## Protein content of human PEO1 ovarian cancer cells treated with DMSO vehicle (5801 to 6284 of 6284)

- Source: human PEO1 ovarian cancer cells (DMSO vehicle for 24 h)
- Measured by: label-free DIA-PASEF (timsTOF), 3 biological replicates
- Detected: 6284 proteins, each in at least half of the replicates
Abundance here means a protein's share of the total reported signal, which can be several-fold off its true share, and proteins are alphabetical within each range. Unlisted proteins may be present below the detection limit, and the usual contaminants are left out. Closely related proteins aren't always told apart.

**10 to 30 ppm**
COPS7A; DGKE; F8A1; MAP4K5; NME7; RAB33B; TREX1; ZNF691.

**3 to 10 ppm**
ABCD4; ABHD6; ABRAXAS2; ACBD6; ACTR1B; ADCY3; ADCY9; ADNP2; AGA; AGAP1; AGFG2; AGO3.
AHCYL2; AMBRA1; AMDHD2; ANAPC4; ANKMY2; ANKRD11; ANKRD40; ANTXR2; AP1AR; AP4S1; APC; ARG2.
ARHGAP12; ARHGEF10; ARHGEF28; ARHGEF39; ARID5B; ARMC8; ARNT; ARV1; ASB3; ASB9; ASF1B; ATF6B.
ATG101; ATG2A; B3GNT5; BAG1; BAG4; BANP; BAP1; BARD1; BAZ2B; BCAT1; BCORL1; BET1.
BIRC2; BLOC1S2; BLOC1S3; BLTP3B; BRMS1; BRMS1L; C2CD2L; C2CD3; C9orf85; CA12; CAMK1; CBL.
CBX6; CD74; CDC26; CDC34; CDC7; CDCA3; CDKN2AIP; CELSR1; CENPQ; CEP128; CEP135; CEP350.
CERS5; CHMP7; CINP; CISD3; CLASRP; CLIC5; CLK4; CLMP; CLN8; CLSPN; CMIP; CNNM2.
CNST; COG2; COG4; COG8; COL1A1; COQ10B; COX16; CP; CPTP; CRYZL1; CSGALNACT2; CST6.
CXCL1; CYP2U1; DCAF12; DCLK1; DDA1; DDHD1; DDX11L8; DEPDC1; DESI2; DGAT1; DNAAF10; DNAJA4.
DNAJC21; DSE; DVL2; DYM; DYNLT1; DYNLT3; E4F1; EHF; EIF4E2; ELF2; EME1; ENGASE.
ENOSF1; EXO1; EXOC6B; EYA4; FAM107B; FAM169A; FAM76B; FAM83H; FAM8A1; FBXO2; FBXO30; FCHO2.
FER; FKBP11; FKBP5; FN3K; FOCAD; FURIN; GAB2; GABARAP; GABARAPL1; GALK2; GALM; GCC1.
GEMIN2; GGA2; GGA3; GGPS1; GMIP; GNAO1; GORAB; GPATCH2; GPRC5C; GPX4; GSKIP; GSTM3.
GTF2E1; GTF2H1; HAUS5; HAUS6; HMGXB4; HOOK3; HPS6; HSP90AB3P; HUS1; IFIT2; IFNGR1; IFRD2.
IFT122; IKBKG; IL10RB; IMMP2L; INHBA; INPP5A; ITFG2; ITPRIP; JADE2; JUN; KAT6A; KDM1B.
KDM2B; KDM3A; KDM4A; KDM5B; KIF13A; KIF18A; KIF1C; KLHL13; KLHL7; LCP1; LGALSL; LHPP.
LMO7; LOXL4; LRIG2; LRP6; LRRC8B; LSM11; LTBR; LXN; LYPD3; LYPLA2; LYSMD2; LYSMD3.
LZTFL1; MAEA; MAFF; MAN2B2; MAP3K5; MAPKAPK2; MARK3; MDP1; MED13; MED21; MED6; MEF2D.
METTL18; METTL5; MFSD9; MIEN1; MIF4GD; MMS22L; MOCS3; MPDZ; MRPS21; MSRB3; MTMR10; MVB12A.
MXRA7; MYBL2; MYL2; MZT2A; NAB2; NAGA; NAGPA; NAT14; NAT8L; NAXD; NCK2; NCOA7.
NDRG1; NEBL; NECAP2; NELFE; NHS; NKAPD1; NME4; NMT2; NPDC1; NPEPL1; NR0B1; NR1H2/NR1H3.
NR2C2; NRBF2; NRDE2; NRG1; NTNG1; NUDT1; OASL; OSBPL5; OSGEPL1; OXR1; P3H3; PAPOLG.
PAPSS2; PARP9; PCGF6; PCNT; PDPK1; PDRG1; PDXP; PFKFB2; PHF12; PHF20; PHF8; PHKB.
PIAS2; PIBF1; PIGH; PIGX; PIP4P2; PKP1; PLA2G15; PLEKHA2; PLEKHG5; PLEKHH3; PLIN2; PLPP1.
PMF1; PNPLA2; PNPLA8; POC5; PODXL2; POLE3; POT1; PPM1F; PPM1L; PPP1R21; PPP1R9A; PPP3R1.
PPT2; PRDM2; PRKACB; PROM1; PROS1; PSME3IP1; PSMG2; PTAR1; PTGR2; PXMP4; QNG1; RAB36.
RAB42; RABEP2; RANGRF; RAPH1; RBM38; RCCD1; REL; RELCH; REST; RFFL; RFXANK; RHBDD2.
RHPN2; RIMOC1; RIPK2; RND3; RNF167; RNF181; RPS6KB2; RRN3; RSRC2; S1PR1; SAAL1; SAMD4B.
SARM1; SASS6; SDHAF4; SEC24A; SEC24D; SEC61A2; SECISBP2L; SELENOI; SEMA3F; SENP7; SERPINB9; SETD9.
SGO1; SGTB; SIAE; SIDT2; SIMC1; SLAIN2; SLC15A4; SLC25A33; SLC25A40; SLC27A3; SLC31A1; SLC35A1.
SLC35D1; SLC35F2; SLC43A2; SLX9; SMAP; SMPD1; SNTA1; SORBS2; SP1; SPAST; SPHK2; SPIRE1.
SPRY2; SPTB; SREK1IP1; SRXN1; SS18L1; SS18L2; SSNA1; SSX2IP; STARD3; STEAP2; STK38L; STS.
STXBP6; SUCO; SUPT7L; SYNPO; SYT1; TAF9B; TAFAZZIN; TARBP1; TBC1D10A; TBC1D24; TBC1D25; TBC1D9.
TFDP1; TFPI2; TJAP1; TMBIM1; TMEM135; TMEM267; TMEM9; TNFAIP1; TNFRSF1A; TNRC6B; TOP3B; TOR2A.
TPST1; TRAF2; TRAF7; TRAM2; TRAPPC10; TRMT10A; TSC2; TSC22D1; TSPAN4; TSR2; TTC5; TUFT1.
UBE3B; UBTD1; UQCC6; UXT; VEZF1; VLDLR; VPS13B; VPS37A; VPS51; WDR20; WDR4; WDR44.
WDR54; WDR83; WIPF2; XIAP; XYLB; YIPF2; YPEL5; YTHDF1; ZBTB33; ZBTB4; ZCCHC4; ZFAND1.
ZFHX4; ZHX3; ZMAT5; ZMYM1; ZMYM2; ZNF131; ZNF385A; ZNF8; ZNF830; ZNF845; ZNFX1; ZNG1C/ZNG1E/ZNG1A.
ZZZ3.

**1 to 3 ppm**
ARIH2; CHURC1; CRELD1; DVL3; FAM210B; FBXO45; GDPGP1; HOXB4.
INPP5F; KIAA1191; MARVELD1; NR2F2; RAPGEF2; RNF31; RNF4; SHROOM3.
SUMO3; TERF1; TUBB1.